PC 19:0

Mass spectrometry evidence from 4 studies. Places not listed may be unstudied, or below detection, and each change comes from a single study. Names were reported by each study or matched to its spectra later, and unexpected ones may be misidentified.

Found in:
- kidney (Mus musculus) — 2 studies
- blood (Homo sapiens) — 1 study
- retina (Mus musculus) — 1 study
- sciatic nerve (Mus musculus) — 1 study
- blood plasma (Mus musculus) — 1 study
- skeletal muscle (Mus musculus) — 1 study